ERG28 Ergosterol biosynthetic protein 28 in Saccharomyces cerevisiae

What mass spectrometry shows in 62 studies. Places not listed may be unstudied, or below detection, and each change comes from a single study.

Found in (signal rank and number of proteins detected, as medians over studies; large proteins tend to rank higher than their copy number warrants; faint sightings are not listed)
  meiotic cells; no. 870 of 2600 (1 study)
  cultured cells; no. 1200 of 3400 (46 studies, middle half 970 to 1700)

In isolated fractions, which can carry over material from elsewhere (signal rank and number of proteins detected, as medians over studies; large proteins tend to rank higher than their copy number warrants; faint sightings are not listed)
  cultured cells, 6,000 g pellet; no. 330 of 4000 (1 study)
  cultured cells, ER membranes, Rtn1 immunoisolation; no. 280 of 1600 (1 study)
  cultured cells, 3,000 g pellet; no. 450 of 3900 (1 study)
  cultured cells, mitochondria; no. 400 of 3000 (3 studies, 270 to 580)
  cultured cells, 1,000 g pellet; no. 480 of 3900 (1 study)
  cultured cells, 12,000 g pellet; no. 490 of 3600 (1 study)
  cultured cells, vacuolar membrane; no. 540 of 2600 (1 study)
  cultured cells, vacuoles; no. 540 of 2100 (1 study)
  cultured cells, nucleus; no. 780 of 3300 (1 study)
  cultured cells, chromatin; no. 1200 of 4000 (1 study)

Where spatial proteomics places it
  endoplasmic reticulum; yeast cells

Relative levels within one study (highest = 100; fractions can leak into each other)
  fractions of cultured cells: ER membranes, Rtn1 immunoisolation 100, carbonate-washed membranes 17, crude membranes 6, whole 2
  fractions of cultured cells: 6,000 g pellet 100, 3,000 g pellet 92, 1,000 g pellet 73, 12,000 g pellet 42, down to 78,000 g pellet 1

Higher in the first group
  12 °C vs 30 °C, in Saccharomyces cerevisiae bioethanol strain Ethanol Red grown in anaerobic glucose-limited chemostats: 10-fold (n=3)
  41°C for 4 h vs 25°C, in wild-type, in Saccharomyces cerevisiae BY4741 cells grown in YPD: 1.7-fold (n=3)
  ethanol vs glucose as carbon source, wild type, in Saccharomyces cerevisiae cells: 1.8-fold (n=4)

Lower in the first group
  nitrogen limitation (C/N 30) vs carbon limitation, in Saccharomyces cerevisiae chemostat cultures at dilution rate 0.2 per hour: 1.6-fold (n=2)
  nitrogen limitation (C/N 50) vs carbon limitation, in Saccharomyces cerevisiae chemostat cultures at dilution rate 0.2 per hour: 1.6-fold (n=2)
  2 h recovery vs YPE growth, wild type, in Saccharomyces cerevisiae cells: 1.6-fold (n=3)

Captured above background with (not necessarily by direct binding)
  HA-PUB1 WT pull-down vs background control pull-down, in anti-HA pull-downs from Saccharomyces cerevisiae cell lysates: 3.2-fold (n=5)
  His-Hsc82 pull-down vs untagged strain pull-down, in cobalt-affinity pull-downs from UV-irradiated Saccharomyces cerevisiae W303 cells: 2.4-fold (n=3)
  ALFA-tagged Lcb1 pull-down vs untagged control pull-down, in anti-ALFA pull-downs from Saccharomyces cerevisiae cells: 7.5-fold (n=3)
  Phb2-FLAG pull-down vs untagged wild-type control, LDS elution, in anti-FLAG pull-downs from lysed mitochondria of Saccharomyces cerevisiae: 3.8-fold (n=3)

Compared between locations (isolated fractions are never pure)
  Elo3-isolated ER membranes vs whole cell lysate, in Saccharomyces cerevisiae cells expressing Elo3 bait grown in SCD complete medium: 24-fold higher (n=3)
  Rtn1-isolated ER membranes vs whole cell lysate, in Saccharomyces cerevisiae cells expressing Rtn1 bait grown in SCD complete medium: 14-fold higher (n=3)